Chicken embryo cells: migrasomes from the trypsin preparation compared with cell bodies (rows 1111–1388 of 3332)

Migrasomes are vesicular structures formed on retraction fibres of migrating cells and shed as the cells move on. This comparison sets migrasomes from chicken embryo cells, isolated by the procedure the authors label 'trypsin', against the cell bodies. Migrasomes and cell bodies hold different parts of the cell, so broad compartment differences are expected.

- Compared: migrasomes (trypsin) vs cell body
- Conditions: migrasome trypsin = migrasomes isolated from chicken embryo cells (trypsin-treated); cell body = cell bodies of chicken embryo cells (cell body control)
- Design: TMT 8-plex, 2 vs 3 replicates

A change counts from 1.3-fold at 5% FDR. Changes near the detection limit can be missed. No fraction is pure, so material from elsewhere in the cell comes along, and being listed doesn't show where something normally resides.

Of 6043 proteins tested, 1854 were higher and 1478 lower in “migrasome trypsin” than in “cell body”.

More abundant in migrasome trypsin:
- LOC107050717 – Uncharacterized protein: 2.4x, 2/2 agree
- SELENOM – Sep15_SelM domain-containing protein: 2.4x, 2/2 agree
- TXNDC12 – Thioredoxin domain-containing protein 12: 2.4x, 2/2 agree
- AAAS – WD_REPEATS_REGION domain-containing protein: 2.4x, 2/2 agree
- SCARB2 – Uncharacterized protein: 2.4x, 2/2 agree
- NUCB2 – Uncharacterized protein: 2.4x, 2/2 agree
- CXCL12 – C-X-C motif chemokine 12: 2.4x, 2/2 agree
- CDH11 – Cadherin-11: 2.4x, 2/2 agree
- TTC13 – TPR_REGION domain-containing protein: 2.4x, 2/2 agree
- PODXL – Podocalyxin: 2.4x, 2/2 agree
- GNA11 – Guanine nucleotide-binding protein G11 alpha-subunit: 2.4x, 2/2 agree
- CACNA2D1 – VWFA domain-containing protein: 2.4x, 2/2 agree
- CYP4V2 – Uncharacterized protein: 2.4x, 2/2 agree
- CACHD1 – VWFA domain-containing protein: 2.4x, 2/2 agree
- ATP5F1B – ATP synthase F(1) complex catalytic subunit beta, mitochondrial: 2.4x, 2/2 agree
- B3GLCT – Uncharacterized protein: 2.4x, 2/2 agree
- gp130 – Glycoprotein 130: 2.4x, 2/2 agree
- FARS2 – Phenylalanyl-tRNA synthetase: 2.4x, 2/2 agree
- PLVAP – Uncharacterized protein: 2.4x, 2/2 agree
- MAN2B2 – Alpha-mannosidase: 2.4x, 2/2 agree
- TOMM40L – Uncharacterized protein: 2.4x, 2/2 agree
- CD47 – Integrin-associated protein: 2.4x, 2/2 agree
- CHST9 – Carbohydrate sulfotransferase: 2.4x, 2/2 agree
- MRPL58 – RF_PROK_I domain-containing protein: 2.4x, 2/2 agree
- DHRS4 – Uncharacterized protein: 2.4x, 2/2 agree
- MCUB – Calcium uniporter regulatory subunit MCUb: 2.4x, 2/2 agree
- GIMAP1-GIMAP5 – AIG1-type G domain-containing protein: 2.4x, 2/2 agree
- ABHD17B – Hyaluronoglucosaminidase: 2.4x, 2/2 agree
- TMTC1 – Dolichyl-phosphate-mannose--protein mannosyltransferase: 2.4x, 2/2 agree
- DLD – Dihydrolipoyl dehydrogenase: 2.4x, 2/2 agree
- APOB – Apolipoprotein B: 2.4x, 2/2 agree
- ATRN – Uncharacterized protein: 2.4x, 2/2 agree
- SLC39A14 – Uncharacterized protein: 2.4x, 2/2 agree
- AGPAT3 – PlsC domain-containing protein: 2.4x, 2/2 agree
- HACL1 – Uncharacterized protein: 2.4x, 2/2 agree
- HMCN1 – Uncharacterized protein: 2.4x, 2/2 agree
- ALG9 – Mannosyltransferase: 2.4x, 2/2 agree
- THBS2 – Thrombospondin-2: 2.4x, 2/2 agree
- H3-I – Histone H3.2: 2.4x, 2/2 agree
- H4-I – Histone H4: 2.4x, 2/2 agree
- C26H6orf89 – C6orf89 homolog: 2.4x, 2/2 agree
- NPC2 – Epididymal secretory protein E1: 2.4x, 2/2 agree
- NHLRC3 – Uncharacterized protein: 2.4x, 2/2 agree
- GATD3A – Uncharacterized protein: 2.4x, 2/2 agree
- GNAQ – Uncharacterized protein: 2.4x, 2/2 agree
- MRPL17 – 39S ribosomal protein L17, mitochondrial: 2.4x, 2/2 agree
- KDR – Vascular endothelial growth factor receptor 2: 2.4x, 2/2 agree
- CTDSPL – Protein-serine/threonine phosphatase: 2.4x, 2/2 agree
- E1BYL1 – Uncharacterized protein: 2.4x, 2/2 agree
- ERLEC1 – Uncharacterized protein: 2.4x, 2/2 agree
- NDUFB4 – Complex I-B15: 2.4x, 2/2 agree
- ACOT8 – Uncharacterized protein: 2.4x, 2/2 agree
- TMEM165 – GDT1 family protein: 2.4x, 2/2 agree
- ATP5A1Z – ATP synthase subunit alpha: 2.4x, 2/2 agree
- MGAT4C – Alpha-1,6-mannosyl-glycoprotein 4-beta-N-acetylglucosaminyltransferase: 2.4x, 2/2 agree
- COL4A1 – Collagen IV NC1 domain-containing protein: 2.4x, 2/2 agree
- TOR1AIP2 – Torsin 1A interacting protein 2: 2.4x, 2/2 agree
- LSAMP – ChLAMP, g11-isoform: 2.4x, 2/2 agree
- ACAT1 – Uncharacterized protein: 2.4x, 2/2 agree
- ENPP3 – Uncharacterized protein: 2.4x, 2/2 agree
- NCAM1 – Neural cell adhesion molecule 1: 2.4x, 2/2 agree
- DPP7 – Uncharacterized protein: 2.4x, 2/2 agree
- CNPY3 – DUF3456 domain-containing protein: 2.4x, 2/2 agree
- SUCO – SUN domain-containing protein: 2.4x, 2/2 agree
- ATP5C1 – ATP synthase subunit gamma: 2.4x, 2/2 agree
- SAMM50 – POTRA domain-containing protein: 2.4x, 2/2 agree
- H3-IX – Histone H3.3: 2.4x, 2/2 agree
- ST6GALNAC3 – Uncharacterized protein: 2.4x, 2/2 agree
- ECHDC3 – Uncharacterized protein: 2.4x, 2/2 agree
- TTC17 – Uncharacterized protein: 2.4x, 2/2 agree
- B2M – Beta-2-microglobulin: 2.4x, 2/2 agree
- TPP1 – Tripeptidyl aminopeptidase: 2.4x, 2/2 agree
- CHST6 – Sulfotransferase: 2.4x, 2/2 agree
- A0A3Q2TZA4 – A2M_recep domain-containing protein: 2.4x, 2/2 agree
- ADAMTS19 – Uncharacterized protein: 2.4x, 2/2 agree
- ARVCF – Uncharacterized protein: 2.4x, 2/2 agree
- PCDH18 – Uncharacterized protein: 2.4x, 2/2 agree
- LOC100857892 – NIDO domain-containing protein: 2.4x, 2/2 agree
- SUN1 – SUN domain-containing protein: 2.4x, 2/2 agree
- ENTPD6 – Uncharacterized protein: 2.4x, 2/2 agree
- CHSY1 – Hexosyltransferase: 2.4x, 2/2 agree
- MAN1A1 – alpha-1,2-Mannosidase: 2.4x, 2/2 agree
- TOR1A – Torsin: 2.4x, 2/2 agree
- A0A3Q2UAZ7 – LAM_G_DOMAIN domain-containing protein: 2.4x, 2/2 agree
- CTSO – Pept_C1 domain-containing protein: 2.4x, 2/2 agree
- CIB4 – Uncharacterized protein: 2.4x, 2/2 agree
- DSE – Uncharacterized protein: 2.4x, 2/2 agree
- P01005 – Ovomucoid: 2.4x, 2/2 agree
- DSEL – Uncharacterized protein: 2.4x, 2/2 agree
- IDS – Sulfatase domain-containing protein: 2.3x, 2/2 agree
- NDUFB5 – Complex I-SGDH: 2.3x, 2/2 agree
- EXTL3 – Uncharacterized protein: 2.3x, 2/2 agree
- PTP4A3 – TYR_PHOSPHATASE_2 domain-containing protein: 2.3x, 2/2 agree
- TSC22D1 – TSC22 domain family protein 1: 2.3x, 2/2 agree
- DPY19L1 – Uncharacterized protein: 2.3x, 2/2 agree
- MRPL18 – Uncharacterized protein: 2.3x, 2/2 agree
- MGAM – P-type domain-containing protein: 2.3x, 2/2 agree
- MRPS36 – Alpha-ketoglutarate dehydrogenase subunit 4: 2.3x, 2/2 agree
- RPL8 – 60S ribosomal protein L8: 2.3x, 2/2 agree
- SLC39A11 – Uncharacterized protein: 2.3x, 2/2 agree
- GLIPR2 – SCP domain-containing protein: 2.3x, 2/2 agree
- SVIP – Uncharacterized protein: 2.3x, 2/2 agree
- SMPD2 – Endo/exonuclease/phosphatase domain-containing protein: 2.3x, 2/2 agree
- TSKU – Tsukushi: 2.3x, 2/2 agree
- EPHA4 – Receptor protein-tyrosine kinase: 2.3x, 2/2 agree
- RCN2 – Uncharacterized protein: 2.3x, 2/2 agree
- PBXIP1 – PBX homeobox interacting protein 1: 2.3x, 2/2 agree
- NDUFA5 – Complex I subunit B13: 2.3x, 2/2 agree
- GALNT1 – Polypeptide N-acetylgalactosaminyltransferase: 2.3x, 2/2 agree
- NECTIN3 – Uncharacterized protein: 2.3x, 2/2 agree
- CALR3 – Calreticulin: 2.3x, 2/2 agree
- AKAP12 – Uncharacterized protein: 2.3x, 2/2 agree
- IFI30 – Uncharacterized protein: 2.3x, 2/2 agree
- ATP2B2 – Calcium-transporting ATPase: 2.3x, 2/2 agree
- FAM234B – Protein FAM234B: 2.3x, 2/2 agree
- APOA1 – Apolipoprotein A-I: 2.3x, 2/2 agree
- AGRN – Agrin: 2.3x, 2/2 agree
- SFXN3 – Sidoreflexin: 2.3x, 2/2 agree
- ACAD11 – Acyl-CoA dehydrogenase family member 11: 2.3x, 2/2 agree
- NT5DC2 – Uncharacterized protein: 2.3x, 2/2 agree
- ACOX1 – Acyl-coenzyme A oxidase: 2.3x, 2/2 agree
- ROR1 – Uncharacterized protein: 2.3x, 2/2 agree
- BPHL – Uncharacterized protein: 2.3x, 2/2 agree
- POMT2 – Dolichyl-phosphate-mannose--protein mannosyltransferase: 2.3x, 2/2 agree
- SERHL – AB hydrolase-1 domain-containing protein: 2.3x, 2/2 agree
- NDUFS6 – zf-CHCC domain-containing protein: 2.3x, 2/2 agree
- A0A1D5P3J7 – Pyr_redox_2 domain-containing protein: 2.3x, 2/2 agree
- ATP6AP2 – ATPase H(+)-transporting lysosomal accessory protein 2: 2.3x, 2/2 agree
- ITGAD – VWFA domain-containing protein: 2.3x, 2/2 agree
- LIPA – Lipase: 2.3x, 2/2 agree
- NDUFV2 – NADH dehydrogenase [ubiquinone] flavoprotein 2, mitochondrial: 2.3x, 2/2 agree
- TFB1M – rRNA adenine N(6)-methyltransferase: 2.3x, 2/2 agree
- ADAM9 – Uncharacterized protein: 2.3x, 2/2 agree
- HSPG2 – Uncharacterized protein: 2.3x, 2/2 agree
- ARSA – Sulfatase domain-containing protein: 2.3x, 2/2 agree
- ACOX2 – Acyl-coenzyme A oxidase: 2.3x, 2/2 agree
- COQ9 – Ubiquinone biosynthesis protein: 2.3x, 2/2 agree
- SLC44A1 – Uncharacterized protein: 2.3x, 2/2 agree
- LAP3 – Cysteinylglycine-S-conjugate dipeptidase: 2.3x, 2/2 agree

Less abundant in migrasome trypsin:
- RCC2 – Uncharacterized protein: 2x, 2/2 agree
- OGFOD1 – 2-oxoglutarate and iron-dependent oxygenase domain-containing protein 1: 2x, 2/2 agree
- TES – Testin: 2x, 2/2 agree
- PTER – Parathion hydrolase-related protein: 2x, 2/2 agree
- GGA1 – Uncharacterized protein: 2x, 2/2 agree
- LOC107051531 – Uncharacterized protein: 2x, 2/2 agree
- ATAD2B – Bromo domain-containing protein: 2x, 2/2 agree
- PGP – Glycerol-3-phosphate phosphatase: 2x, 2/2 agree
- CFDP1 – Craniofacial development protein 1: 2x, 2/2 agree
- lasp-2 – LIM and SH3 protein: 2x, 2/2 agree
- LSM6 – Sm domain-containing protein: 2x, 2/2 agree
- NCOR2 – Uncharacterized protein: 2x, 2/2 agree
- DDX27 – RNA helicase: 2x, 2/2 agree
- EGLN1 – Uncharacterized protein: 2x, 2/2 agree
- ZC3H18 – Uncharacterized protein: 2x, 2/2 agree
- ANP32E – Acidic leucine-rich nuclear phosphoprotein 32 family member E: 2x, 2/2 agree
- LYAR – LIM zinc-binding domain-containing protein: 2x, 2/2 agree
- BCAR3 – GCS light chain: 2x, 2/2 agree
- EIF4EBP1 – Uncharacterized protein: 2x, 2/2 agree
- KRT40 – IF rod domain-containing protein: 2x, 2/2 agree
- TOM1L1 – Uncharacterized protein: 1.9x, 2/2 agree
- SNRPA1 – LRRcap domain-containing protein: 1.9x, 2/2 agree
- EFHD1 – EF hand-containing protein 1: 1.9x, 2/2 agree
- CHKA – Uncharacterized protein: 1.9x, 2/2 agree
- A0A3Q2U664 – Uncharacterized protein: 1.9x, 2/2 agree
- A0A1D5P670 – Pol_alpha_B_N domain-containing protein: 1.9x, 2/2 agree
- DMXL1 – WD_REPEATS_REGION domain-containing protein: 1.9x, 2/2 agree
- CCDC186 – Uncharacterized protein: 1.9x, 2/2 agree
- SMARCA2 – Uncharacterized protein: 1.9x, 2/2 agree
- PRPF19 – Pre-mRNA-processing factor 19: 1.9x, 2/2 agree
- TPRKB – Uncharacterized protein: 1.9x, 2/2 agree
- LUC7L – Uncharacterized protein: 1.9x, 2/2 agree
- ARG2 – Arginase: 1.9x, 2/2 agree
- PARP12: 1.9x, 2/2 agree
- RBM17 – G-patch domain-containing protein: 1.9x, 2/2 agree
- BDH2 – Uncharacterized protein: 1.9x, 2/2 agree
- SET – Uncharacterized protein: 1.9x, 2/2 agree
- NUP160 – Uncharacterized protein: 1.9x, 2/2 agree
- PPM1G – PPM-type phosphatase domain-containing protein: 1.9x, 2/2 agree
- RBM45 – Uncharacterized protein: 1.9x, 2/2 agree
- TXNRD1 – Thioredoxin-disulfide reductase: 1.9x, 2/2 agree
- A0A1D5PVL8 – Uncharacterized protein: 1.9x, 2/2 agree
- R3HDM2 – Uncharacterized protein: 1.9x, 2/2 agree
- YTHDC1 – YTH domain-containing protein: 1.9x, 2/2 agree
- PHPT1 – 14 kDa phosphohistidine phosphatase: 1.9x, 2/2 agree
- BUB3 – WD_REPEATS_REGION domain-containing protein: 1.9x, 2/2 agree
- THOC1 – Death domain-containing protein: 1.9x, 2/2 agree
- HNRNPK – Heterogeneous nuclear ribonucleoprotein K: 1.9x, 2/2 agree
- SAMHD1 – Deoxynucleoside triphosphate triphosphohydrolase SAMHD1: 1.9x, 2/2 agree
- ENO1 – 2-phospho-D-glycerate hydro-lyase: 1.9x, 2/2 agree
- TTC1 – TPR_REGION domain-containing protein: 1.9x, 2/2 agree
- BRMS1L – Breast cancer metastasis-suppressor 1-like protein: 1.9x, 2/2 agree
- NUP214 – Uncharacterized protein: 1.9x, 2/2 agree
- SATB1 – DNA-binding protein SATB: 1.9x, 2/2 agree
- MNAT1 – CDK-activating kinase assembly factor MAT1: 1.9x, 2/2 agree
- LARP1B – HTH La-type RNA-binding domain-containing protein: 1.9x, 2/2 agree
- NUDT14 – Nudix hydrolase domain-containing protein: 1.9x, 2/2 agree
- TSTA3 – GDP-4-keto-6-deoxy-D-mannose-3,5-epimerase-4-reductase: 1.9x, 2/2 agree
- SIK3 – Uncharacterized protein: 1.9x, 2/2 agree
- COBLL1 – Cobl domain-containing protein: 1.9x, 2/2 agree
- ARHGEF5 – Uncharacterized protein: 1.9x, 2/2 agree
- CHD1Z – DNA helicase: 1.9x, 2/2 agree
- DNAJC8 – J domain-containing protein: 1.9x, 2/2 agree
- PGAM1 – Phosphoglycerate mutase 1: 1.9x, 2/2 agree
- POLR2E – DNA-directed RNA polymerase II subunit E: 1.9x, 2/2 agree
- DDX17 – RNA helicase: 1.9x, 2/2 agree
- ARFGAP3 – Arf-GAP domain-containing protein: 1.9x, 2/2 agree
- MAGOH – Protein mago nashi homolog: 1.9x, 2/2 agree
- DDX3X – RNA helicase: 1.9x, 2/2 agree
- COBL – Uncharacterized protein: 1.9x, 2/2 agree
- ZNF687 – Uncharacterized protein: 1.9x, 2/2 agree
- FUBP1 – Uncharacterized protein: 1.9x, 2/2 agree
- SSRP1 – FACT complex subunit SSRP1: 1.9x, 2/2 agree
- PAPOLB – Poly(A) polymerase: 1.9x, 2/2 agree
- UFC1 – Ubiquitin-fold modifier-conjugating enzyme 1: 1.9x, 2/2 agree
- SYNCRIP – Uncharacterized protein: 1.9x, 2/2 agree
- A0A3Q2UNJ8 – Uncharacterized protein: 1.9x, 2/2 agree
- DPYSL3 – Amidohydro-rel domain-containing protein: 1.9x, 2/2 agree
- PABPC1 – Polyadenylate-binding protein: 1.9x, 2/2 agree
- NARS – Asparagine--tRNA ligase: 1.9x, 2/2 agree
- HNRNPA3 – Uncharacterized protein: 1.9x, 2/2 agree
- YLPM1 – Uncharacterized protein: 1.9x, 2/2 agree
- PRRC1 – Protein PRRC1: 1.9x, 2/2 agree
- LOC107050351 – Aldedh domain-containing protein: 1.9x, 2/2 agree
- RBM19 – Uncharacterized protein: 1.9x, 2/2 agree
- BORCS7 – BLOC-1-related complex subunit 7: 1.9x, 2/2 agree
- FKBP8 – Peptidylprolyl isomerase: 1.9x, 2/2 agree
- INTS13 – Uncharacterized protein: 1.9x, 2/2 agree
- TXNDC17 – Thioredoxin domain-containing protein 17: 1.9x, 2/2 agree
- RREB1 – Ras-responsive element-binding protein 1: 1.9x, 2/2 agree
- NOP58 – Nop domain-containing protein: 1.9x, 2/2 agree
- HMGB3 – High mobility group protein B3: 1.9x, 2/2 agree
- NKRF – Uncharacterized protein: 1.9x, 2/2 agree
- NOV – Connective tissue growth factor: 1.9x, 2/2 agree
- KHDRBS3 – KH domain-containing protein: 1.9x, 2/2 agree
- PTPN2 – Uncharacterized protein: 1.9x, 2/2 agree
- FHOD1 – Uncharacterized protein: 1.9x, 2/2 agree
- SMNDC1 – Tudor domain-containing protein: 1.9x, 2/2 agree
- CWF19L1 – CwfJ_C_1 domain-containing protein: 1.9x, 2/2 agree
- MYO1E – Uncharacterized protein: 1.9x, 2/2 agree
- NDEL1 – Nuclear distribution protein nudE-like 1: 1.9x, 2/2 agree
- PAWR – Uncharacterized protein: 1.9x, 2/2 agree
- EIF4G1 – Uncharacterized protein: 1.9x, 2/2 agree
- YTHDF3 – YTH domain-containing protein: 1.9x, 2/2 agree
- LOC107050474 – Uncharacterized protein: 1.9x, 2/2 agree
- SF3B5 – Splicing factor 3B subunit 5: 1.9x, 2/2 agree
- NELFA – HDAg domain-containing protein: 1.9x, 2/2 agree
- ZGPAT – Zinc finger CCCH-type with G patch domain-containing protein: 1.9x, 2/2 agree
- SZRD1 – SUZ RNA-binding domain-containing: 1.9x, 2/2 agree
- NRF1 – Nrf1_DNA-bind domain-containing protein: 1.9x, 2/2 agree
- PMVK – Phosphomevalonate kinase: 1.8x, 2/2 agree
- EIF5 – Eukaryotic translation initiation factor 5: 1.8x, 2/2 agree
- A0A3Q2UMZ3 – Uncharacterized protein: 1.8x, 2/2 agree
- DCUN1D1 – DCN1-like protein 1: 1.8x, 2/2 agree
- ARFGEF1 – SEC7 domain-containing protein: 1.8x, 2/2 agree
- DDX39B – Spliceosome RNA helicase DDX39B: 1.8x, 2/2 agree
- A0A1D5PHB1 – HEXIM P-TEFb complex subunit 1: 1.8x, 2/2 agree
- ARPP19 – cAMP-regulated phosphoprotein 19: 1.8x, 2/2 agree
- GTF2E1 – Transcription initiation factor IIE subunit alpha: 1.8x, 2/2 agree
- WBP4 – WW domain-binding protein 4: 1.8x, 2/2 agree
- SNRPD2 – Small nuclear ribonucleoprotein Sm D2: 1.8x, 2/2 agree
- ACLY – ATP-citrate synthase: 1.8x, 2/2 agree
- NUP155 – Uncharacterized protein: 1.8x, 2/2 agree
- LOC107057625 – Uncharacterized protein: 1.8x, 2/2 agree
- U2AF2 – U2 snRNP auxiliary factor large subunit: 1.8x, 2/2 agree
- PRPF4B – PRP4 pre-mRNA-processing factor 4 homolog: 1.8x, 2/2 agree
- UBA2 – SUMO-activating enzyme subunit 2: 1.8x, 2/2 agree
- TP53BP1 – Uncharacterized protein: 1.8x, 2/2 agree
- GALK1 – Uncharacterized protein: 1.8x, 2/2 agree
- TOLLIP – Toll-interacting protein: 1.8x, 2/2 agree
- WDR4 – tRNA (guanine-N(7)-)-methyltransferase non-catalytic subunit WDR4: 1.8x, 2/2 agree
- TNKS1BP1 – Tankyrase 1 binding protein 1: 1.8x, 2/2 agree
- HMGB2 – High mobility group protein B2: 1.8x, 2/2 agree
- AKTIP – AKT-interacting protein: 1.8x, 2/2 agree
- CASC3 – Protein CASC3: 1.8x, 2/2 agree
- NUP88 – Uncharacterized protein: 1.8x, 2/2 agree
- ZC3H14 – Zinc finger CCCH domain-containing protein 14: 1.8x, 2/2 agree
- LOC112533016 – YqaJ domain-containing protein: 1.8x, 2/2 agree
- RBPMS – RRM domain-containing protein: 1.8x, 2/2 agree